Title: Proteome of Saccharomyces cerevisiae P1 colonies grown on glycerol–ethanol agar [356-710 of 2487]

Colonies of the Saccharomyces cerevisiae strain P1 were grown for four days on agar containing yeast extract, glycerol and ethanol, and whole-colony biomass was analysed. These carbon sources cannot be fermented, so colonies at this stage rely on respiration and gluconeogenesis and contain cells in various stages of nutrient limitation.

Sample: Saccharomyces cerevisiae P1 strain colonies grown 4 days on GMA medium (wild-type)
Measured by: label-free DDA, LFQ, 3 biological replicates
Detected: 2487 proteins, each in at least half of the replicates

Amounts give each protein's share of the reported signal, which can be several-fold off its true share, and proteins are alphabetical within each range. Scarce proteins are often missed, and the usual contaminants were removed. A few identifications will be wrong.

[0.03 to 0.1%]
ADE16 Bifunctional purine biosynthesis protein ADE16 [P54113]
ADE6 Phosphoribosylformylglycinamidine synthase [P38972]
ADH3 Alcohol dehydrogenase 3, mitochondrial [P07246]
APA1 Protein APA1 [P16550]
APE2 Aminopeptidase 2, mitochondrial [P32454]
ARC15 Actin-related protein 2/3 complex subunit 5 [P40518]
ASN2 Asparagine synthetase [glutamine-hydrolyzing] 2 [P49090]
ATP18 ATP synthase subunit J, mitochondrial [P81450]
ATP19 ATP synthase subunit K, mitochondrial [P81451]
BMH2 Protein BMH2 [P34730]
CAM1 Elongation factor 1-gamma 1 [P29547]
CDC33 Eukaryotic translation initiation factor 4E [P07260]
CDC37 Hsp90 co-chaperone Cdc37 [P06101]
CNB1 Calcineurin subunit B [P25296]
COX2 Cytochrome c oxidase subunit 2 [P00410]
COX5A Cytochrome c oxidase subunit 5A, mitochondrial [P00424]
CPR5 Peptidyl-prolyl cis-trans isomerase D [P35176]
CPR6 Peptidyl-prolyl cis-trans isomerase CPR6 [P53691]
CUE5 Ubiquitin-binding protein CUE5 [Q08412]
CYS3 Cystathionine gamma-lyase [P31373]
CYT1 Cytochrome c1, heme protein, mitochondrial [P07143]
DCS1 m7GpppX diphosphatase [Q06151]
DLD1 D-lactate dehydrogenase [cytochrome] 1, mitochondrial [P32891]
DPM1 Dolichol-phosphate mannosyltransferase [P14020]
DSK2 Ubiquitin domain-containing protein DSK2 [P48510]
DUF1 DUB-associated factor 1 [Q99247]
ERG13 Hydroxymethylglutaryl-CoA synthase [P54839]
ETR1 Enoyl-[acyl-carrier-protein] reductase, mitochondrial [P38071]
EXG1 Glucan 1,3-beta-glucosidase I/II [P23776]
FPR2 Peptidyl-prolyl cis-trans isomerase FPR2 [P32472]
FRS1 Phenylalanine--tRNA ligase beta subunit [P15624]
GCY1 Glycerol 2-dehydrogenase (NADP(+)) [P14065]
GLC3 1,4-alpha-glucan-branching enzyme [P32775]
GLT1 Glutamate synthase [NADH] [Q12680]
GOR1 Glyoxylate reductase 1 [P53839]
GSY2 Glycogen [starch] synthase isoform 2 [P27472]
GTT1 Glutathione S-transferase 1 [P40582]
GUK1 Guanylate kinase [P15454]
HIS4 Histidine biosynthesis trifunctional protein [P00815]
HNT1 Adenosine 5'-monophosphoramidase HNT1 [Q04344]
HSP42 Heat shock protein 42 [Q12329]
HSP82 ATP-dependent molecular chaperone HSP82 [P02829]
HTZ1 Histone H2A.Z [Q12692]
ILV2 Acetolactate synthase catalytic subunit, mitochondrial [P07342]
ILV3 Dihydroxy-acid dehydratase, mitochondrial [P39522]
ILV6 Acetolactate synthase small subunit, mitochondrial [P25605]
LIA1 Deoxyhypusine hydroxylase [P47120]
MDH3 Malate dehydrogenase, peroxisomal [P32419]
MDM38 Mitochondrial distribution and morphology protein 38 [Q08179]
MGE1 GrpE protein homolog, mitochondrial [P38523]
MIC60 MICOS complex subunit MIC60 [P36112]
NOP56 Nucleolar protein 56 [Q12460]
NPC2 Phosphatidylglycerol/phosphatidylinositol transfer protein [Q12408]
NPL3 Serine/arginine (SR)-type shuttling mRNA binding protein NPL3 [Q01560]
NSP1 Nucleoporin NSP1 [P14907]
OM14 Mitochondrial outer membrane protein OM14 [P38325]
OYE2 NADPH dehydrogenase 2 [Q03558]
PAA1 Polyamine N-acetyltransferase 1 [Q12447]
PCS60 Oxalate--CoA ligase [P38137]
PDB1 Pyruvate dehydrogenase E1 component subunit beta, mitochondrial [P32473]
PHO3 Constitutive acid phosphatase [P24031]
PMI40 Mannose-6-phosphate isomerase [P29952]
PRO2 Gamma-glutamyl phosphate reductase [P54885]
QCR10 Cytochrome b-c1 complex subunit 10, mitochondrial [P37299]
RPG1 Eukaryotic translation initiation factor 3 subunit A [P38249]
RPL11B/RPL11A Large ribosomal subunit protein uL5B [Q3E757]
RPL16A Large ribosomal subunit protein uL13A [P26784]
RPL22A Large ribosomal subunit protein eL22A [P05749]
RPL24B Large ribosomal subunit protein eL24B [P24000]
RPL26B Large ribosomal subunit protein uL24B [P53221]
RPL34A/RPL34B Large ribosomal subunit protein eL34A [P87262]
RPS16B/RPS16A Small ribosomal subunit protein uS9B [P0CX52]
RPS1A Small ribosomal subunit protein eS1A [P33442]
RTC3 Restriction of telomere capping protein 3 [P38804]
SBA1 Co-chaperone protein SBA1 [P28707]
SCP160 Protein SCP160 [P06105]
SCS2 Vesicle-associated membrane protein-associated protein SCS2 [P40075]
SDH8 Succinate dehydrogenase assembly factor 4, mitochondrial [P38345]
SEC21 Coatomer subunit gamma [P32074]
SHM1 Serine hydroxymethyltransferase, mitochondrial [P37292]
SPG4 Stationary phase protein 4 [Q04438]
SRV2 Adenylyl cyclase-associated protein [P17555]
SSE2 Heat shock protein homolog SSE2 [P32590]
SSO2 Protein SSO2 [P39926]
SSP120 Protein SSP120 [P39931]
SUB2 ATP-dependent RNA helicase SUB2 [Q07478]
THI5 4-amino-5-hydroxymethyl-2-methylpyrimidine phosphate synthase THI5 [P43534]
THS1 Threonine--tRNA ligase, cytoplasmic [P04801]
TIM10 Mitochondrial import inner membrane translocase subunit TIM10 [P87108]
TIM13 Mitochondrial import inner membrane translocase subunit TIM13 [P53299]
TIM8 Mitochondrial import inner membrane translocase subunit TIM8 [P57744]
TIM9 Mitochondrial import inner membrane translocase subunit TIM9 [O74700]
TOM22 Mitochondrial import receptor subunit TOM22 [P49334]
TOM70 Mitochondrial import receptor subunit TOM70 [P07213]
TOS1 Probable circularly permuted 1,3-beta-glucanase TOS1 [P38288]
TPS2 Trehalose-phosphatase [P31688]
TRR1 Thioredoxin reductase 1 [P29509]
TRX3 Thioredoxin-3, mitochondrial [P25372]
TUB1 Tubulin alpha-1 chain [P09733]
URA1 Dihydroorotate dehydrogenase (fumarate) [P28272]
VMA10 V-type proton ATPase subunit G [P48836]
VMA7 V-type proton ATPase subunit F [P39111]
YHR020W Putative proline--tRNA ligase YHR020W [P38708]
YLR257W Uncharacterized protein YLR257W [Q06146]
YMR099C Glucose-6-phosphate 1-epimerase [Q03161]
YMR315W Uncharacterized protein YMR315W [Q04869]
YPR1 Aldehyde reductase YPR1 [Q12458]
ZUO1 Zuotin [P32527]

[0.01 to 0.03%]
ADE1 Phosphoribosylaminoimidazole-succinocarboxamide synthase [P27616]
ADE12 Adenylosuccinate synthetase [P80210]
ADE13 Adenylosuccinate lyase [Q05911]
ADE57 Bifunctional purine biosynthetic protein ADE5,7 [P07244]
ADH6 NADP-dependent alcohol dehydrogenase 6 [Q04894]
AIM17 Probable oxidoreductase AIM17 [P23180]
AIM9 Altered inheritance of mitochondria protein 9, mitochondrial [P40053]
AIP1 Actin-interacting protein 1 [P46680]
ALO1 D-arabinono-1,4-lactone oxidase [P54783]
ALT1 Alanine aminotransferase, mitochondrial [P52893]
AMS1 Alpha-mannosidase [P22855]
APE1 Vacuolar aminopeptidase 1 [P14904]
APT1 Adenine phosphoribosyltransferase 1 [P49435]
ARG4 Argininosuccinate lyase [P04076]
ARO3 Phospho-2-dehydro-3-deoxyheptonate aldolase, phenylalanine-inhibited [P14843]
ARO9 Aromatic amino acid aminotransferase 2 [P38840]
ARP2 Actin-related protein 2 [P32381]
ARP3 Actin-related protein 3 [P47117]
ASN1 Asparagine synthetase [glutamine-hydrolyzing] 1 [P49089]
ATP17 ATP synthase subunit f, mitochondrial [Q06405]
AYR1 NADPH-dependent 1-acyldihydroxyacetone phosphate reductase [P40471]
BAT1 Branched-chain-amino-acid aminotransferase, mitochondrial [P38891]
BAT2 Branched-chain-amino-acid aminotransferase, cytosolic [P47176]
BCY1 cAMP-dependent protein kinase regulatory subunit [P07278]
BIO3 Adenosylmethionine-8-amino-7-oxononanoate aminotransferase [P50277]
BNA1 3-hydroxyanthranilate 3,4-dioxygenase [P47096]
CAJ1 Protein CAJ1 [P39101]
CAR2 Ornithine aminotransferase [P07991]
CBF1 Centromere-binding protein 1 [P17106]
CBR1 NADH-cytochrome b5 reductase 1 [P38626]
CCT2 T-complex protein 1 subunit beta [P39076]
CDC31 Cell division control protein 31 [P06704]
CHZ1 Histone H2A.Z-specific chaperone CHZ1 [P40019]
CIR1 Probable electron transfer flavoprotein subunit beta [P42940]
COP1 Coatomer subunit alpha [P53622]
COX13 Cytochrome c oxidase subunit 13, mitochondrial [P32799]
CPA2 Carbamoyl phosphate synthase arginine-specific large chain [P03965]
CPS1 Carboxypeptidase S [P27614]
CRP1 Cruciform DNA-recognizing protein 1 [P38845]
CYB2 L-lactate dehydrogenase (cytochrome) [P00175]
CYC1 Cytochrome c isoform 1 [P00044]
CYC8 General transcriptional corepressor CYC8 [P14922]
DBP5 ATP-dependent RNA helicase DBP5 [P20449]
DCS2 Inactive diphosphatase DCS2 [Q12123]
DDR48 Stress protein DDR48 [P18899]
DEF1 RNA polymerase II degradation factor 1 [P35732]
DLD2 D-2-hydroxyglutarate--pyruvate transhydrogenase DLD2 [P46681]
DNM1 Dynamin-related protein DNM1 [P54861]
DSE4 Glucan endo-1,3-beta-D-glucosidase 1 [P53753]
DYS1 Deoxyhypusine synthase [P38791]
EHT1 Medium-chain fatty acid ethyl ester synthase/esterase 2 [P38295]
EMI2 Putative glucokinase-2 [Q04409]
ENT3 Epsin-3 [P47160]
ERG6 Sterol 24-C-methyltransferase ERG6 [P25087]
FPR3 Peptidyl-prolyl cis-trans isomerase [P38911]
FRD1 Fumarate reductase 1 [P32614]
FSH1 Family of serine hydrolases 1 [P38777]
GAD1 Glutamate decarboxylase [Q04792]
GAS3 Probable 1,3-beta-glucanosyltransferase GAS3 [Q03655]
GAS5 1,3-beta-glucanosyltransferase GAS5 [Q08193]
GCD11 Eukaryotic translation initiation factor 2 subunit gamma [P32481]
GCN1 eIF-2-alpha kinase activator GCN1 [P33892]
GDB1 Glycogen debranching enzyme [Q06625]
GDI1 Rab GDP-dissociation inhibitor [P39958]
GET3 ATPase GET3 [Q12154]
GIS2 Zinc finger protein GIS2 [P53849]
GLC7 Serine/threonine-protein phosphatase PP1-2 [P32598]
GLN1 Glutamine synthetase [P32288]
GLN4 Glutamine--tRNA ligase [P13188]
GLR1 Glutathione reductase [P41921]
GON7 EKC/KEOPS complex subunit GON7 [P46984]
GPP2 Glycerol-1-phosphate phosphohydrolase 2 [P40106]
GRE2 NADPH-dependent methylglyoxal reductase GRE2 [Q12068]
GSC2 1,3-beta-glucan synthase component GSC2 [P40989]
GUA1 GMP synthase [glutamine-hydrolyzing] [P38625]
GUT1 Glycerol kinase [P32190]
HCH1 Hsp90 co-chaperone HCH1 [P53834]
HCR1 Eukaryotic translation initiation factor 3 subunit J [Q05775]
HEM15 Ferrochelatase, mitochondrial [P16622]
HEM2 Delta-aminolevulinic acid dehydratase [P05373]
HHF1 Histone H4 [P02309]
HPT1 Hypoxanthine-guanine phosphoribosyltransferase [Q04178]
HRI1 Protein HRI1 [Q05905]
HRP1 Nuclear polyadenylated RNA-binding protein 4 [Q99383]
HSP150 Cell wall mannoprotein HSP150 [P32478]
HTS1 Histidine--tRNA ligase, mitochondrial [P07263]
HXT5 Probable glucose transporter HXT5 [P38695]
HYR1 Glutathione peroxidase-like peroxiredoxin HYR1 [P40581]
IDI1 Isopentenyl-diphosphate delta-isomerase [P15496]
IGD1 Inhibitor of glycogen debranching 1 [P43598]
JEN1 Carboxylic acid transporter protein homolog [P36035]
KES1 Oxysterol-binding protein homolog 4 [P35844]
LAP3 Cysteine proteinase 1, mitochondrial [Q01532]
LEU1 3-isopropylmalate dehydratase [P07264]
LSM5 LSM complex subunit LSM5 [P40089]
LSM6 LSM complex subunit LSM6 [Q06406]
LYS12 Homoisocitrate dehydrogenase, mitochondrial [P40495]
LYS9 Saccharopine dehydrogenase [NADP(+), L-glutamate-forming] [P38999]
MDG1 Signal transduction protein MDG1 [P53885]
MES1 Methionine--tRNA ligase, cytoplasmic [P00958]
MIA40 Mitochondrial intermembrane space import and assembly protein 40 [P36046]
MIC19 MICOS complex subunit MIC19 [P43594]
MIX14 Mitochondrial intermembrane space cysteine motif-containing protein MIX14 [Q04341]
MMS2 Ubiquitin-conjugating enzyme variant MMS2 [P53152]
MNP1 Large ribosomal subunit protein bL12m [P53163]
MPM1 Mitochondrial peculiar membrane protein 1 [P40364]
MRH1 Protein MRH1 [Q12117]
MTC1 Maintenance of telomere capping protein 1 [P47018]
MVD1 Diphosphomevalonate decarboxylase [P32377]
NCP1 NADPH--cytochrome P450 reductase [P16603]
NDE1 External NADH-ubiquinone oxidoreductase 1, mitochondrial [P40215]
NFU1 NifU-like protein, mitochondrial [P32860]
NHP6A Non-histone chromosomal protein 6A [P11632]
NIP1 Eukaryotic translation initiation factor 3 subunit C [P32497]
NOP58 Nucleolar protein 58 [Q12499]
NPT1 Nicotinate phosphoribosyltransferase [P39683]
NQM1 Transaldolase NQM1 [P53228]
NSR1 Nuclear localization sequence-binding protein [P27476]
NTH1 Cytosolic neutral trehalase [P32356]
NUM1 Nuclear migration protein NUM1 [Q00402]
NUP2 Nucleoporin NUP2 [P32499]
PAN1 Actin cytoskeleton-regulatory complex protein PAN1 [P32521]
PDX1 Pyruvate dehydrogenase complex protein X component, mitochondrial [P16451]
PDX3 Pyridoxamine 5'-phosphate oxidase [P38075]
PET18 Protein PET18 [P25362]
PEX19 Peroxisomal membrane protein import receptor PEX19 [Q07418]
PHB1 Prohibitin-1 [P40961]
POL30 Proliferating cell nuclear antigen [P15873]
PPN1 Endopolyphosphatase [Q04119]
PRB1 Cerevisin [P09232]
PRC1 Carboxypeptidase Y [P00729]
PRD1 Saccharolysin [P25375]
PRE5 Proteasome subunit alpha type-6 [P40302]
PRE6 Proteasome subunit alpha type-4 [P40303]
PRO3 Pyrroline-5-carboxylate reductase [P32263]
PRT1 Eukaryotic translation initiation factor 3 subunit B [P06103]
PUP2 Proteasome subunit alpha type-5 [P32379]
PUT2 Delta-1-pyrroline-5-carboxylate dehydrogenase, mitochondrial [P07275]
PYP1 Polyol phosphate phosphatase PYP1 [P53981]
RAD23 UV excision repair protein RAD23 [P32628]
RAS2 Ras-like protein 2 [P01120]
RCN2 Regulator of calcineurin 2 [Q12044]
REE1 Regulation of enolase protein 1 [P40893]
RHO1 GTP-binding protein RHO1 [P06780]
RIB3 3,4-dihydroxy-2-butanone 4-phosphate synthase [Q99258]
RIM1 Single-stranded DNA-binding protein RIM1, mitochondrial [P32445]
RKI1 Ribose-5-phosphate isomerase [Q12189]
RNA1 Ran GTPase-activating protein 1 [P11745]
RNQ1 [PIN+] prion protein RNQ1 [P25367]
RPB9 DNA-directed RNA polymerase II subunit RPB9 [P27999]
RPE1 Ribulose-phosphate 3-epimerase [P46969]
RPL16B Large ribosomal subunit protein uL13B [P26785]
RPL30 Large ribosomal subunit protein eL30 [P14120]
RPL32 Large ribosomal subunit protein eL32 [P38061]
RPL33B Large ribosomal subunit protein eL33B [P41056]
RPL38 Large ribosomal subunit protein eL38 [P49167]
RPL4A Large ribosomal subunit protein uL4A [P10664]
RPL6A Large ribosomal subunit protein eL6A [Q02326]
RPN1 26S proteasome regulatory subunit RPN1 [P38764]
RPN2 26S proteasome regulatory subunit RPN2 [P32565]
RPN8 26S proteasome regulatory subunit RPN8 [Q08723]
RPS25A/RPS25B Small ribosomal subunit protein eS25A [Q3E792]
RPS29A Small ribosomal subunit protein uS14A [P41057]
RPS29B Small ribosomal subunit protein uS14B [P41058]
RPT5 26S proteasome regulatory subunit 6A [P33297]
RSP5 E3 ubiquitin-protein ligase RSP5 [P39940]
RVS161 Reduced viability upon starvation protein 161 [P25343]
RVS167 Reduced viability upon starvation protein 167 [P39743]
SAM1 S-adenosylmethionine synthase 1 [P10659]
SCD6 Protein SCD6 [P45978]
SCL1 Proteasome subunit alpha type-1 [P21243]
SCW10 Probable family 17 glucosidase SCW10 [Q04951]
SEC13 Protein transport protein SEC13 [Q04491]
SEC14 SEC14 cytosolic factor [P24280]
SEC16 COPII coat assembly protein SEC16 [P48415]
SEC17 Alpha-soluble NSF attachment protein [P32602]
SEC23 Protein transport protein SEC23 [P15303]
SEC4 Ras-related protein SEC4 [P07560]
SER1 Phosphoserine aminotransferase [P33330]
SFM1 Protein arginine N-methyltransferase SFM1 [Q12314]
SHP1 UBX domain-containing protein 1 [P34223]
SKP1 Suppressor of kinetochore protein 1 [P52286]
SLA1 Actin cytoskeleton-regulatory complex protein SLA1 [P32790]
SNO2/SNO3 Probable pyridoxal 5'-phosphate synthase subunit SNO2 [P53823]
SNU13 13 kDa ribonucleoprotein-associated protein [P39990]
SOL4 6-phosphogluconolactonase 4 [P53315]
SPE3 Spermidine synthase SPE3 [Q12074]
SRP1 Importin subunit alpha [Q02821]
SSB1 Ribosome-associated molecular chaperone SSB1 [P11484]
SSO1 Protein SSO1 [P32867]
SUI1 Eukaryotic translation initiation factor eIF-1 [P32911]
SUI3 Eukaryotic translation initiation factor 2 subunit beta [P09064]
SUP35 Eukaryotic peptide chain release factor GTP-binding subunit [P05453]
SUP45 Eukaryotic peptide chain release factor subunit 1 [P12385]
TCB3 Tricalbin-3 [Q03640]
TDA10 Probable ATP-dependent kinase TDA10 [P42938]
TDA3 Putative oxidoreductase TDA3 [P38758]
THO1 Protein THO1 [P40040]
THR1 Homoserine kinase [P17423]
TIF11 Eukaryotic translation initiation factor 1A [P38912]
TIF34 Eukaryotic translation initiation factor 3 subunit I [P40217]
TIF4631 Eukaryotic initiation factor 4F subunit p150 [P39935]
TIF5 Eukaryotic translation initiation factor 5 [P38431]
TIF6 Eukaryotic translation initiation factor 6 [Q12522]
TMA7 Translation machinery-associated protein 7 [Q3E764]
TOM40 Mitochondrial import receptor subunit TOM40 [P23644]
TOM5 Mitochondrial import receptor subunit TOM5 [P80967]
TPD3 Protein phosphatase PP2A regulatory subunit A [P31383]
TPS3 Trehalose synthase complex regulatory subunit TPS3 [P38426]
TUP1 General transcriptional corepressor TUP1 [P16649]
TYS1 Tyrosine--tRNA ligase, cytoplasmic [P36421]
UBC1 Ubiquitin-conjugating enzyme E2 1 [P21734]
UBC4 Ubiquitin-conjugating enzyme E2 4 [P15731]
UBP6 Ubiquitin carboxyl-terminal hydrolase 6 [P43593]
UGA2 Succinate-semialdehyde dehydrogenase [NADP(+)] [P38067]
UTH1 Probable secreted beta-glucosidase UTH1 [P36135]
VMA13 V-type proton ATPase subunit H [P41807]
VMA5 V-type proton ATPase subunit C [P31412]
VMA6 V-type proton ATPase subunit d [P32366]
VPH1 V-type proton ATPase subunit a, vacuolar isoform [P32563]
WWM1 WW domain-containing protein WWM1 [P43582]
XRN1 5'-3' exoribonuclease 1 [P22147]
YCP4 Flavoprotein-like protein YCP4 [P25349]
YCR051W Ankyrin repeat-containing protein YCR051W [P25631]
YDR341C Arginine--tRNA ligase, cytoplasmic [Q05506]
YFH1 Frataxin homolog, mitochondrial [Q07540]
YFR006W Uncharacterized peptidase YFR006W [P43590]
YFR016C Uncharacterized protein YFR016C [P43597]
YGL041W-A Uncharacterized protein YGL041W-A, mitochondrial [P0C5N3]
YKR018C IML2-like protein YKR018C [P36114]
YME1 Mitochondrial inner membrane i-AAA protease supercomplex subunit YME1 [P32795]
YMR027W Damage-control phosphatase YMR027W [Q04371]
YMR124W Uncharacterized protein YMR124W [P39523]
YMR196W Uncharacterized protein YMR196W [Q04336]
YMR226C NADP-dependent 3-hydroxy acid dehydrogenase [Q05016]
YMR295C Uncharacterized protein YMR295C [Q03559]
YNL247W Cysteine--tRNA ligase [P53852]
YPD1 Phosphorelay intermediate protein YPD1 [Q07688]
YPR127W Putative pyridoxal reductase [Q06494]
YPR148C Uncharacterized protein YPR148C [Q06523]
YPT1 GTP-binding protein YPT1 [P01123]
YRA1 RNA annealing protein YRA1 [Q12159]
YRB1 Ran-specific GTPase-activating protein 1 [P41920]
YRO2 Protein YRO2 [P38079]
YSA1 ADP-ribose pyrophosphatase [Q01976]
ZPR1 Zinc finger chaperone ZPR1 [P53303]
ZWF1 Glucose-6-phosphate 1-dehydrogenase [P11412]